Title: Plasmodium falciparum PF3D7_1238100 Calcyclin-binding protein

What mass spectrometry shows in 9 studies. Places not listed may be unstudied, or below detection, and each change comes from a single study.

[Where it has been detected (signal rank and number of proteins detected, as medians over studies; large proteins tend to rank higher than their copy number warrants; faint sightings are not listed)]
- asexual blood stage (Plasmodium falciparum with Homo sapiens)	#290 of 5900 (1 study)
- cultured cells	#380 of 3800 (2 studies, 210 to 560)
- stage V gametocytes	#350 of 2300 (1 study)
- gametocytes	#920 of 4300 (1 study)
- cultured cells (Plasmodium falciparum with Homo sapiens)	#850 of 2500 (1 study)

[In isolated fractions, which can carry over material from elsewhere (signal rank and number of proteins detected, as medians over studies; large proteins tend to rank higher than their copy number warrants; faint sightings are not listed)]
- gametocytes, 25-35% sucrose fraction	#490 of 1600 (1 study)

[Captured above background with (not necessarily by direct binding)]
- PfAP2-P-3HA pull-down vs control pull-down — anti-HA immunoprecipitates from Plasmodium falciparum DiCre clone II3 parasites in human erythrocytes at 16 h post-invasion — quantified only in PfAP2-P-3HA IP (n=3)
- PfSAMS-GFP-BirA pull-down vs wild-type NF54 control pull-down — streptavidin pull-downs from schizont-stage Plasmodium falciparum NF54 parasites cultured in human erythrocytes — 3.5x (n=3)
- Pfs230-FLAG pull-down vs wild-type (untagged) pull-down — anti-FLAG pull-downs from stage V gametocytes of Plasmodium falciparum NF54/iGP2 — 2.1x (n=3)